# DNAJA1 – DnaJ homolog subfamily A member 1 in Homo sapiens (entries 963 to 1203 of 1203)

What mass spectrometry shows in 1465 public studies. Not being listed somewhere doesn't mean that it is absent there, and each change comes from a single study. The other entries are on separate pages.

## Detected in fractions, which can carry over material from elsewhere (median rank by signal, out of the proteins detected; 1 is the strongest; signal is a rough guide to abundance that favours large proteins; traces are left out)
- A549 cells, late endosomes (Homo sapiens with Influenza A virus): #1300 of 7200 (1 study)
- Huh7 cells, nucleus: #1000 of 4200 (1 study)
- SK-N-AS cells, plasma membrane: #1000 of 4400 (1 study)
- colorectal cancer cell lines, culture medium: #1000 of 4100 (1 study)
- foreskin fibroblasts, nucleus: #1100 of 4500 (1 study)
- U2OS cells, mitochondrial membranes: #960 of 3600 (1 study)
- cancer-associated fibroblasts, culture medium: #1000 of 4100 (1 study)
- retinal pigment epithelium, mitochondria-enriched fraction: #1000 of 4100 (1 study)
- PC-3 cells, membranes: #1100 of 4600 (1 study)
- NLF cells, plasma membrane: #1100 of 4300 (1 study)
- IMR-90 cells, soluble fraction: #1400 of 7100 (1 study)
- IMR-90 cells, insoluble fraction: #1400 of 7300 (1 study)
- bronchial epithelial cells, mucus: #1100 of 4000 (1 study)
- SK-N-BE(2)-C cells, plasma membrane: #1200 of 4900 (1 study)
- HBEC34-KT cells, culture medium: #1300 of 5000 (1 study)
- nasal epithelial cells, mucus: #1100 of 4000 (1 study)
- liver, microsomes: #1100 of 3800 (1 study)
- iPSC-derived cardiac fibroblast matrix, decellularized extracellular matrix: #1400 of 5700 (1 study)
- cerebral cortex, synaptoneurosomes: #1400 of 5400 (1 study)
- fibroblasts, nucleus (Homo sapiens with Murine respirovirus): #1600 of 6600 (1 study)
- angular gyrus, sarkosyl-insoluble fraction: #1700 of 7500 (1 study)
- SW480 cells, culture medium: #1500 of 5100 (1 study)
- fibroblasts, nucleus: #1700 of 6600 (1 study)
- A549 cells, early endosomes (Homo sapiens with Influenza A virus): #2000 of 7400 (1 study)

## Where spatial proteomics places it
- nucleus: MRC-5 cells, fibroblasts
- cytosol: U2OS cells, A549 cells

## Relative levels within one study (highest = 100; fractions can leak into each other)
- haematopoietic and lymphoid cancer cell lines 100, autonomic ganglia cancer cell lines 67, skin cancer cell lines 43, large intestine cancer cell lines 43, down to biliary tract cancer cell lines 25
- CAL-51 cells 100, BT-20 cells 78, MCF7 cells 71, HCC38 cells 71, down to T47D cells 51
- hepatocytes 100, liver sinusoidal endothelial cells 59, Kupffer cells 58, hepatic stellate cells 27
- RKO cells 100, induced pluripotent stem cells 59, HT-29 cells 56
- A-498 cells 100, ECRF24 cells 80, Caki-1 cells 73, ACHN cells 62, down to Caki-2 cells 47
- NB4 cells 100, RS4;11 cells 68, THP-1 cells 61, HL-60 cells 58, down to ME-1 cells 26
- Hs 766T cells 100, MIA PaCa-2 cells 51, PL45 cells 42, AsPC-1 cells 40
- MKN cells 100, NUGC cells 87, HFE cells 47
- BLM cells 100, Jurkat cells 97, SK-MEL-2 cells 90, LPS141 cells 79, down to K562 cells 44
- H929 cells extracellular vesicles 100, U266 cells extracellular vesicles 28, MM.1S cells extracellular vesicles 15
- MIA PaCa-2 cells 100, PANC-1 cells 48, AsPC-1 cells 45, SW1990 cells 40, down to HPAC cells 34
- K562 cells 100, A549 cells 69, U2OS cells 65, MCF7 cells 48, down to GAMG cells 21
- OVSAHO cells 100, ES-2 cells 93, NIH:OVCAR-3 cells 89, IGROV1 cells 73, down to KURAMOCHI cells 45
- bone marrow reticulocytes 100
- MDA-MB-231 cells mitochondria 100, T47D cells mitochondria 49, MCF-12F cells mitochondria 4
- fractions of MDA-MB-231 cells: small extracellular vesicles 100, blebbisomes 68, motile vesicles 49, large extracellular vesicles 28

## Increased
- PeS-9 (4 µM, 48 h) vs DMSO vehicle — human 22Rv1 prostate cancer cells — 1.6x (n=3)
- NS1 G184R vs NS1 G184 virus (F103/M106 background) — human A549 cells — 1.6x (n=6)
- IFN-beta deltaS13 10x vs mock — human A549 lung epithelial cells carrying an ISG15-promoter Renilla reporter (AIR cells) — 1.5x (n=3)
- nsp15 H235A EndoU mutant vs wild-type SARS-CoV-2 (72 h) — human stem cell-derived lung alveolar type II epithelial cells — 1.7x (n=3)
- nsp15 K290A EndoU mutant vs wild-type SARS-CoV-2 (72 h) — human stem cell-derived lung alveolar type II epithelial cells — 1.8x (n=3)
- SARS-CoV-2 infection vs mock — primary human brain astrocytes cultured from healthy cortical tissue — 1.4x (n=3)
- HIV-1 and SARS-CoV-2 co-infection vs mock — primary human brain astrocytes cultured from healthy cortical tissue — 1.4x (n=3)
- EBV infection (2 days) vs uninfected — primary B cells isolated from human peripheral blood and cultured — 2.4x (n=3)
- EBV infection (4 days) vs uninfected — primary B cells isolated from human peripheral blood and cultured — 1.8x (n=3)
- EBV infection (7 days) vs uninfected — primary B cells isolated from human peripheral blood and cultured — 1.8x (n=3)
- EBV infection (14 days) vs uninfected — primary B cells isolated from human peripheral blood and cultured — 1.5x (n=3)
- EBV infection (28 days) vs uninfected — primary B cells isolated from human peripheral blood and cultured — 1.4x (n=3)
- triple-negative breast tumor vs matched adjacent non-tumor tissue — surgically resected breast tissue from patients with triple-negative breast cancer — 1.9x (n=9)
- BT-549 triple-negative breast cancer cells vs non-tumorigenic MCF-10A cells — human BT-549 breast cancer cells vs human MCF-10A breast epithelial cells — 1.7x (n=9)
- TNFa-mix vs untreated — human Caco-2 cells — 1.8x (n=6)
- anti-CD3/CD28 activation (12 h) vs unstimulated — human CD4+ T cells isolated from peripheral blood — 3.1x (n=3)
- 24 h after BCR stimulation vs before stimulation — primary chronic lymphocytic leukemia B cells from peripheral blood of patients, cultured ex vivo — 1.5x (n=6)
- 48 h after BCR stimulation vs before stimulation — primary chronic lymphocytic leukemia B cells from peripheral blood of patients, cultured ex vivo — 1.8x (n=6)
- 96 h after BCR stimulation vs before stimulation — primary chronic lymphocytic leukemia B cells from peripheral blood of patients, cultured ex vivo — 1.6x (n=6)
- colon tumour vs non-tumour mucosa — extracellular vesicles isolated from the interstitium of human colon tissue — 2.1x (n=10)
- colorectal cancer tumor vs adjacent normal tissue — colon tissue from colorectal cancer patients — 1.5x (n=45)
- colorectal adenocarcinoma vs matched benign colonic mucosa — colorectal adenocarcinoma tissue of colorectal cancer patients vs colonic mucosa of colorectal cancer patients — 1.7x (n=15)
- 17-AAG vs DMSO, in CHIP knockout cells — human cultured cell line — 1.6x (n=3)
- covalent PIN1 inhibitor CL41 vs DMSO — cultured human cells — 1.3x (n=2)
- toxic epidermal necrolysis vs healthy skin — pan-cytokeratin-positive keratinocytes laser-microdissected from FFPE skin biopsies of people — 2.6x (n=5)
- HSV-1 infection 36 h vs 0 h — human gingival fibroblasts cultured in vitro — 1.5x (n=3)
- HSV-1 infection 48 h vs 0 h — human gingival fibroblasts cultured in vitro — 1.7x (n=3)
- USP18 knockout vs wild type, both treated with IFN — human HAP1 cells — 1.5x (n=3)
- IFNα2a vs untreated, in USP18 knockout — human HAP1 cells — 1.9x (n=3)
- GFP-nb-killswitch vs GFP-nb alone — nucleoli isolated from GFP-NPM1 knock-in human HCT-116 cells expressing GFP nanobody — 1.8x (n=4)
- CSC-enriched spheroids in serum-free 3D culture vs adherent parental cells in serum-containing medium — human HCT116 colorectal cancer cells — 1.9x (n=3)
- heat shock vs control — crude chromatin fraction of human HEK293 cells — 1.6x (n=3)
- heat shock followed by recovery vs control — crude chromatin fraction of human HEK293 cells — 1.7x (n=3)
- Httex1 72Q vs Httex1 16Q — urea-soluble insoluble fraction of human HEK293 cells transfected with huntingtin exon 1 constructs — 16x (n=3)
- Httex1 72Q-GFP vs GFP alone — urea-soluble insoluble fraction of human HEK293 cells transfected with huntingtin exon 1 constructs — 14x (n=3)
- MG132 vs untreated, in wild type — mitochondria isolated from human HEK293 cells — 1.5x (n=3)
- chronic heat stress 39 °C for 1 day vs 37 °C, wild type — human HEK293T cells — 1.8x (n=3)
- chronic heat stress 39 °C for 4 days vs 37 °C, Hsp90α knockout — human HEK293T cells — 1.6x (n=3)
- MG132 vs DMSO in complete medium — human HEK293T cells — 2x (n=4)
- MLN4924 vs DMSO in complete medium — human HEK293T cells — 1.7x (n=4)
- MG132 vs DMSO in cysteine-free medium — human HEK293T cells — 2.5x (n=4)
- HCMV infection (48 h) vs mock, in wild-type cells — human HFF-1 foreskin fibroblasts — 1.8x (n=4)
- HCMV infection (72 h) vs mock, in wild-type cells — human HFF-1 foreskin fibroblasts — 1.8x (n=4)
- HCMV infection (72 h) vs mock, in ZAP knockout cells — human HFF-1 foreskin fibroblasts — 2x (n=4)
- MVA infection with cytosine arabinoside (18 h) vs mock-infected — human HFFF-TERT telomerase-immortalised foreskin fibroblasts — 1.3x (n=2)
- elesclomol with CuCl2 vs vehicle (DMSO) — human HT-1080 fibrosarcoma cells — 2.5x (n=3)
- DMAG-17 (3 days) vs untreated — proliferative early-passage human IMR90 lung fibroblasts — 2x (n=3)
- lesional vs non-lesional skin of psoriasis patients — laser-microdissected inner epidermis (excluding stratum corneum) of human skin biopsies — 1.6x (n=8)
- lesional psoriasis skin vs healthy control skin — laser-microdissected inner epidermis (excluding stratum corneum) of human skin biopsies — 1.5x (n=8)
- IFNγ plus LPS (48 h) vs untreated — macrophages differentiated from human induced pluripotent stem cells — 2x (n=3)
- IFNγ plus LPS vs IL-4 (48 h) — macrophages differentiated from human induced pluripotent stem cells — 1.6x (n=3)
- LPS (100 ng/ml, 24 h) vs untreated — human iPSC-derived microglia from healthy control lines — 2.5x (n=2, technical repeats)
- chronic BRAF-inhibitor resistant vs parental, both DMSO-treated — human K029A melanoma cells — 1.3x (n=3)
- hepatocellular carcinoma vs intrahepatic cholangiocarcinoma on normal liver — fresh-frozen tumour tissue from patients with liver or bile duct cancers — 2.2x (n=6)
- CL1-5 cell line vs CL1-0 cell line — membrane proteins from human lung adenocarcinoma cell lines — 1.9x (n=3)
- classical Hodgkin lymphoma cells vs germinal centre B cells — laser-microdissected cells from FFPE lymph node tissue of a patient with composite lymphoma — 2.1x (n=4, technical repeats)
- classical Hodgkin lymphoma cells vs small lymphocytic lymphoma cells — laser-microdissected cells from FFPE lymph node tissue of a patient with composite lymphoma — 3.2x (n=4, technical repeats)
- M1 macrophages vs monocytes — monocyte-derived myeloid cells from healthy human blood donors vs monocytes from healthy human blood donors — 2.7x (n=3)
- stimulation (anti-CD3/CD28, IL-12, IL-18, 18 h) vs IL-2 only — IL-2 expanded human MAIT cells isolated from blood and cultured — 1.8x (n=4)
- FGF2 (24 h) vs control — human MCF-7 breast cancer cells — 2x (n=3)
- FGF4 (24 h) vs control — human MCF-7 breast cancer cells — 1.8x (n=3)
- MDA-MB-231 triple-negative breast cancer cells vs non-tumorigenic MCF-10A cells — human MDA-MB-231 breast cancer cells vs human MCF-10A breast epithelial cells — 1.6x (n=9)
- CPYPP (10 µM, 24 h) vs untreated — human MDA-MB-435 cells — 3.1x (n=2)
- M1 polarization (LPS + IFN-gamma) vs M2 polarization (IL-4 + IL-13) — in vitro polarized macrophages derived from blood monocytes of healthy donors — 1.8x (n=3)
- PS-341 (bortezomib, 24 h) vs untreated — naive T cells from human blood, rested in culture for 24 h — 2.3x (n=3)
- 3 nM carfilzomib (16 h) vs DMSO — human OPM2 multiple myeloma cells — 1.5x (n=3)
- pancreatic ductal adenocarcinoma vs normal — formalin-fixed paraffin-embedded pancreas tissue from people — 1.5x (n=9)
- 12 h after enzymatic dissociation vs undissociated monolayer — human induced pluripotent stem cell-derived retinal pigment epithelium monolayers — 1.5x (n=3)
- VZV infection (48 h) vs uninfected — human SK-N-BE2 neuroblastoma cells — 1.5x (n=12)
- IFNγ priming vs no priming, both infected with EPEC-1 for 2 h — human SNU-C5 colorectal cancer cells — 1.3x (n=2)
- LPS + IFNγ (48 h) vs PBS control — PMA-differentiated human THP-1 macrophages — 1.8x (n=4)
- TNF plus Smac mimetic plus IDN-6556 (7 h) vs untreated — culture supernatant of human U937 cells — 2.2x (n=4)

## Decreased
- 6 Gy irradiation (48 h) vs untreated, in PBRM1 knockout cells — human 1BR3-hTERT immortalized fibroblasts — 1.3x (n=2)
- RTCB knockout vs non-targeting control, both pre-treated with interferon alpha — human A549 lung adenocarcinoma cells pre-treated with interferon alpha — 1.5x (n=4)
- dexamethasone (1 µM, 48 h) vs untreated — human A549 lung adenocarcinoma cells — 1.6x (n=4)
- 24 h after induction vs uninduced, both DMSO vehicle — chromatin fraction of human BLaER1 cells — 2.2x (n=3)
- adipogenic differentiation (14 days) vs undifferentiated — human bone marrow-derived mesenchymal stromal cells expanded in culture — 2.2x (n=5)
- TWS119 (7 µmol/L) vs DMSO — chronically stimulated human primary CD8+ T cells expanded in culture — 1.8x (n=3)
- day 25 vs day 0 of differentiation — human cerebral organoids derived from stem cells — 1.3x (n=4)
- day 43 vs day 0 of differentiation — human cerebral organoids derived from stem cells — 1.4x (n=4)
- day 70 vs day 0 of differentiation — human cerebral organoids derived from stem cells — 1.5x (n=4)
- day 120 vs day 0 of differentiation — human cerebral organoids derived from stem cells — 1.5x (n=4)
- Torin vs DMSO — cultured human cells (FamC set) — 1.7x (n=4)
- Torin vs DMSO — cultured human cells (FamB set) — 1.6x (n=4)
- Torin plus ATR inhibitor vs Torin alone — cultured human cells (FamB set) — 1.3x (n=4)
- 3D bioreactor vs 2D plate culture, exomeres — conditioned medium of human DiFi colorectal cancer cells — quantified only in Exomere 2D (n=3)
- 3D bioreactor vs 2D plate culture, supermeres — conditioned medium of human DiFi colorectal cancer cells — quantified only in Supermere 2D (n=3)
- embryoid body differentiation vs undifferentiated stem cells — embryoid bodies differentiated from human H9 embryonic stem cells vs human H9 embryonic stem cells — 1.4x (n=3)
- embryoid body differentiation vs undifferentiated stem cells — embryoid bodies differentiated from human HS980 embryonic stem cells vs human HS980 embryonic stem cells — 1.4x (n=3)
- miR-497-5p mimic vs negative control mimic — human HCT116 colorectal cancer cells — 1.6x (n=3)
- MRPS27 knockout vs wild type — human HEK293 cells — 3.4x (n=4)
- DMAC1 knockout vs wild type — human HEK293T cells — 1.7x (n=3)
- cysteine-free medium vs complete medium (24 h) — human HEK293T cells — 1.6x (n=4)
- 14 days on 2D polystyrene vs day 0 — CD34-positive hematopoietic stem cells from mobilized peripheral blood of healthy donors, expanded in vitro — 1.8x (n=4)
- 14 days on 3D PDMS scaffolds vs day 0 — CD34-positive hematopoietic stem cells from mobilized peripheral blood of healthy donors, expanded in vitro — 1.9x (n=4)
- day 11 vs day 7 of culture — human hematopoietic stem cells cultured ex vivo — 2.3x (n=4)
- day 12 of hepatogenic differentiation vs day 0 undifferentiated — human induced pluripotent stem cells undergoing hepatogenic differentiation — 3.1x (n=4)
- day 12 of HC3X differentiation vs day 0 undifferentiated — human induced pluripotent stem cells undergoing hepatogenic differentiation — 3.1x (n=4)
- day 20 of HC3X differentiation vs day 0 undifferentiated — human induced pluripotent stem cells undergoing hepatogenic differentiation — 2.2x (n=4)
- narciclasine (24 h) vs DMSO — human HMC3 microglial cells — 2.2x (n=3)
- LYN knockout vs wild type — secreted proteins in serum-free conditioned medium of human HS-5 bone marrow stromal cells — quantified only in LYN WT (n=3)
- PHD2 and GSTP1 double knockout vs control — human HT29 colorectal cancer cells — 2.2x (n=3)
- ionizing radiation-induced senescence vs proliferating cells — human hTERT RPE-1 retinal pigment epithelial cells — 2x (n=4)
- day 7 vs day 0 of differentiation — human imBMEP-A immortalized bone marrow erythroid progenitor cells — 3.4x (n=8)
- induced hepatocytes vs iPSCs, both control — induced hepatocytes differentiated from human iPSCs in culture vs human induced pluripotent stem cells — 2.6x (n=5)
- day 4 vs day 0 of neuronal differentiation — H9 human embryonic stem cells differentiating into induced neurons by NGN2 induction — 1.3x (n=2)
- day 6 vs day 0 of neuronal differentiation — H9 human embryonic stem cells differentiating into induced neurons by NGN2 induction — 1.3x (n=2)
- 9 days of differentiation vs undifferentiated iPSCs — human iPSC-derived NGN2-induced glial-free excitatory neurons (igNeurons) differentiated from iPSCs — 1.9x (n=3)
- day 40 neurons vs undifferentiated iPSCs — human iPSC-derived NGN2-induced glial-free excitatory neurons (igNeurons) differentiated from iPSCs — 2.1x (n=3)
- day 60 vs day 5 of maturation, wild type — human iPSC-derived cardiomyocytes — 1.8x (n=3)
- day 17 of differentiation vs day 0 — human induced pluripotent stem cells differentiated into keratinocytes in culture — 1.7x (n=5)
- day 11 of differentiation vs day 0 iPSCs — human Ff-I01 iPSCs differentiated into hepatocyte-like cells in 2D culture — 1.8x (n=3)
- day 13 of differentiation vs day 0 iPSCs — human Ff-I01 iPSCs differentiated into hepatocyte-like cells in 2D culture — 2.4x (n=3)
- day 17 of differentiation vs day 0 iPSCs — human Ff-I01 iPSCs differentiated into hepatocyte-like cells in 2D culture — 2.8x (n=2)
- day 21 of differentiation vs day 0 iPSCs — human Ff-I01 iPSCs differentiated into hepatocyte-like cells in 2D culture — 1.5x (n=3)
- PMA vs untreated, in SNORD127-inactivated cells — human K562 cells with SNORD127 gene inactivated — 1.7x (n=3)
- PMA vs untreated, in SNORD91A-inactivated cells — human K562 cells with SNORD91A gene inactivated — 1.6x (n=4)
- differentiation day 3 (72 h) vs proliferating myoblasts (day -1) — immortalized human KM155C25 skeletal muscle satellite cells — 1.5x (n=3)
- differentiation day 4 (96 h) vs proliferating myoblasts (day -1) — immortalized human KM155C25 skeletal muscle satellite cells — 1.7x (n=3)
- compound T (48 h) vs DMSO — human LNCaP cells — 1.8x (n=3)
- day 15 of differentiation vs day 0, wild type — human LUHMES cells differentiated towards neurons in culture — 1.8x (n=3)
- STARD7 shRNA knockdown vs control shRNA — human MCF7 breast cancer cells — 1.5x (n=3)
- long-term estrogen-deprived (LTED) cells in their own estrogen-free medium vs parental cells in normal medium — human MCF7 breast cancer cells — 1.9x (n=3)
- long-term estrogen deprivation vs parental regular medium — human MCF7 breast cancer cells — 1.8x (n=3)
- CD44 siRNA knockdown vs control — human MDA-MB-231 breast cancer cells — 1.3x (n=3)
- palbociclib (7 days) vs DMSO, in serum-containing medium — human MDA-MB-231 breast cancer cells — 2x (n=2)
- palbociclib (7 days) vs DMSO, serum-free medium for the last 24 h — human MDA-MB-231 breast cancer cells — 1.5x (n=3)
- formalin-fixed paraffin-embedded vs fresh frozen preservation — WHO grade I meningioma tumour tissue from patients — 2.4x (n=8)
- doxycycline-induced EWSR1-FLI1 knockdown vs untreated — human MHH-ES-1 Ewing sarcoma cells with doxycycline-inducible EWSR1-FLI1 shRNA — 1.5x (n=3)
- JPH203 vs untreated — human MIA PaCa-2 pancreatic cancer cells — 1.5x (n=3)
- 100 nM crenolanib vs DMSO control — human MOLM-14 acute myeloid leukemia cells — 1.3x (n=3)
- crenolanib plus HPI-1 combination vs DMSO control — human MOLM-14 acute myeloid leukemia cells — 1.4x (n=3)
- 100 nM crenolanib vs DMSO control — extracellular vesicles secreted by human MOLM-14 acute myeloid leukemia cells — 2.1x (n=3)
- 10 nM crenolanib plus 50 nM HPI-1 vs DMSO control — extracellular vesicles secreted by human MOLM-14 acute myeloid leukemia cells — 1.8x (n=3)
- ALKAL2 with lorlatinib vs ALKAL2 alone, 24 h — human NB1 neuroblastoma cells — 1.4x (n=2)
- day 59 duct-like organoids vs day 13 pancreatic progenitors — pancreatic cells differentiated in vitro from human embryonic stem cell line HUES8 — 1.4x (n=3)
- compound T (48 h) vs DMSO — human PC3 cells — 1.9x (n=3)
- day 3 vs day 0 of neuronal induction, 2D culture — human ReNcell neural stem cells differentiated into neurons — 2x (n=2)
- day 8 vs day 0 of neuronal induction, 2D culture — human ReNcell neural stem cells differentiated into neurons — 1.7x (n=2)
- day 18 vs day 0 of neuronal induction, 2D culture — human ReNcell neural stem cells differentiated into neurons — 1.5x (n=2)
- miR-497-5p mimic vs negative control mimic — human RKO colorectal cancer cells — 1.6x (n=3)
- KSFM vs MEM culture medium in RWPE-1 cells — human RWPE-1 benign prostate epithelial cells — 2x (n=3)
- retinoic acid then retinoic acid plus TPA in 10% FBS for 6 days vs undifferentiated — human SH-SY5Y neuroblastoma cells — 1.7x (n=3)
- FB23-2 (8 µM, 24 h) vs DMSO — patient-derived SU-DIPGXIII diffuse midline glioma cells — 1.9x (n=3)
- hypoxia vs normoxia, both at pH 7.4 — human SW1222 colorectal cancer cells — 1.5x (n=3)
- hypoxia vs normoxia, both at pH 6.4 — human SW1222 colorectal cancer cells — 1.6x (n=3)
- oxaliplatin vs untreated, both with OGT knockdown — human SW620 colorectal cancer cells — 1.8x (n=3)
- SW620 vs SW480 cells — human SW620 colorectal adenocarcinoma cells vs human SW480 colorectal adenocarcinoma cells — 1.3x (n=3)
- Sertoli cell only syndrome vs obstructive azoospermia with normal spermatogenesis — formalin-fixed paraffin-embedded testis biopsies from men with azoospermia — 1.7x (n=9)
- TNF plus cycloheximide (24 h) vs before treatment — culture supernatant of human THP-1 cells — 2.7x (n=4)
- aging vs control — human WI-38 fibroblast cells — 2.1x

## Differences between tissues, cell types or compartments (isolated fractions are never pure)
- late vs early endosomes, infected without amphotericin B — Homo sapiens A549 cells — 1.9x higher (n=3)
- density fraction 4 (endo-lysosomal-enriched EVs) vs fraction 1 (plasma membrane-enriched EVs) — extracellular vesicles isolated by density gradient from postmortem brain tissue of individuals with Alzheimer's disease — 1.8x higher (n=8)
- density fraction 8 vs fraction 1 — extracellular vesicles isolated by density gradient from postmortem brain tissue of individuals with Alzheimer's disease — 2.3x higher (n=5)
- immune-enriched vs tumor-enriched cellular neighborhood — archival FFPE triple-negative breast cancer tissue, laser-microdissected cellular neighborhoods — 1.8x lower (n=4)
- P2 subpopulation vs unfractionated bulk sEVs — Homo sapiens cardiac progenitor cells extracellular vesicles — 2.7x higher (n=4)
- P1 vs P2 subpopulation — small extracellular vesicles from human cardiac progenitor cell cultures, SEC-separated — 2.2x lower (n=4)
- P3 vs P2 subpopulation — small extracellular vesicles from human cardiac progenitor cell cultures, SEC-separated — 4.6x lower (n=4)
- supermeres vs extracellular vesicle pellet, 2D culture — conditioned medium of human DiFi colorectal cancer cells — 3x lower (n=3)
- exomeres vs extracellular vesicle pellet, 3D culture — conditioned medium of human DiFi colorectal cancer cells — quantified only in EV pellet 3D (n=3)
- supermeres vs extracellular vesicle pellet, 3D culture — conditioned medium of human DiFi colorectal cancer cells — quantified only in EV pellet 3D (n=3)
- non-vesicular fraction vs small EVs — conditioned medium of human DiFi colorectal cancer cells grown in a 3D hollow-fiber bioreactor — quantified only in Small EVs (n=4)
- epithelium overlying fibroblastic foci vs IPF alveoli — laser-capture microdissected formalin-fixed lung tissue from humans — 2.2x higher (n=11)
- FOXJ1-positive vs FOXJ1-negative epithelium — laser-microdissected epithelial cells from human fallopian tube lesions and high-grade serous carcinoma — 1.6x higher (n=25)
- fibroblasts vs embryonic stem cells — Homo sapiens — 1.8x lower (n=3)
- foreskin fibroblasts vs H9 embryonic stem cells — Homo sapiens — 1.5x lower (n=3)
- foreskin fibroblasts vs HS980 embryonic stem cells — Homo sapiens — 1.6x lower (n=3)
- HCT116 vs HCT15 cells, both with BSA vehicle — Homo sapiens — 1.6x higher (n=6)
- nuclear fraction vs cytoplasmic fraction — Homo sapiens HEK293F cells — 1.5x lower (n=4)
- hepatic stellate cells vs hepatocytes — Homo sapiens — 3.5x lower (n=3)
- Huh-7 Lunet hepatoma cells vs HEK293 cells — Homo sapiens — 1.6x lower (n=4)
- hiPS cells vs HEK293 cells, both carrying inducible KRAB-dCas9 — Homo sapiens — 2.1x higher (n=3)
- neurites vs somata, wild-type ZNF804A — Homo sapiens iPSC-derived cortical neurons — 1.7x higher (n=5)
- KURAMOCHI vs OVSAHO cells — Homo sapiens — 2.2x lower (n=6)
- KURAMOCHI vs NIHOVCAR3 cells — Homo sapiens — 2x lower (n=6)
- liver sinusoidal endothelial cells vs hepatocytes — Homo sapiens — 1.7x lower (n=3)
- MoVes vs small EVs — extracellular vesicles from human MDA-MB-231 breast cancer cells — 2x lower (n=3)
- PC3 vs 22RV1 cells, both vehicle controls in full medium — Homo sapiens — 1.8x higher (n=2)
- RKO cells vs iPSCs — Homo sapiens — 1.6x higher (n=3)
- SCC-25 cells vs HSC-6 cells — Homo sapiens — 2.2x lower (n=3)

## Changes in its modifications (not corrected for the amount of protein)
- K214 acetylation (P31689): HDAC3 knockout with catalytically inactive HDAC3 vs wild type — human HAP1 cells — 1.5x lower (n=3)
- K32 ubiquitination (GlyGly-Lys) (P31689): SARS-CoV-2 infection (24 h) vs mock — human A549-ACE2 cells — 2.3x higher (n=4)
- K32 ubiquitination (diGly remnant on lysine) (P31689): CCNF knockout vs wild type — human SH-SY5Y cells — 1.5x higher (n=4)
- S112 phosphorylation (P31689): 10% serum (10 min) vs untreated — human DLD-1 cells — 1.9x lower (n=4)
- S112 phosphorylation (P31689): 10% serum (10 min) vs untreated — human ML-1 cells — 1.5x lower (n=4)
- S188 phosphorylation (P31689): 10% serum (10 min) vs untreated — human DLD-1 cells — 3.5x lower (n=4)
- S188 phosphorylation (P31689): 10% serum (10 min) vs untreated — human ML-1 cells — 3.5x lower (n=4)
- S335 phosphorylation (P31689): hypoxia and glucose deprivation vs normoxia and glucose-replete — human 5637 bladder cancer cells — quantified only in 5637 normoxia (n=3)
- S335 phosphorylation (P31689): long-term estrogen-deprived (LTED) vs parental, both serum-starved and unstimulated — human MCF7 breast cancer cells — 3.8x lower (n=3)
- S335 phosphorylation (P31689): cisplatin for 24 h vs untreated, V5 control cells — human OVCAR5 ovarian cancer cells — 2.4x lower (n=4)
- S335 phosphorylation (P31689): cisplatin for 24 h vs untreated, V5-CT45 cells — human OVCAR5 ovarian cancer cells — 2.4x lower (n=4)
- S335 phosphorylation (P31689): 4 days vs 0 min of differentiation — human pluripotent stem cells differentiating into cerebral organoids — 1.4x lower (n=4)
- S335 phosphorylation (P31689): 8 days vs 0 min of differentiation — human pluripotent stem cells differentiating into cerebral organoids — 1.6x lower (n=4)
- S335 phosphorylation (P31689): MRTX1257 (72 h) vs DMSO — human SW837 colorectal cancer cells — 1.5x lower (n=4)
- S335 phosphorylation (P31689): 10 µM ALGERNON (72 h) vs untreated — human U251 glioblastoma cells — 1.7x higher (n=4)
- S83 phosphorylation (P31689): 10% serum (10 min) vs untreated — human BT-474 cells — 2.4x higher (n=4)
- Y119 phosphorylation (P31689): regorafenib, selumetinib, vemurafenib and GDC-0994 combination vs vehicle — human SW620 colorectal carcinoma cells — 1.6x higher (n=2)
- Y381 phosphotyrosine (P31689): pirtobrutinib vs DMSO in BTK L528W cells — human TMD8 lymphoma cells expressing BTK — 1.5x higher (n=3)
- Y52 phosphorylation (P31689): 30 min anti-IgM stimulation vs unstimulated, both with DMSO solvent — human BL-2 Burkitt lymphoma cells — 2.3x higher (n=2)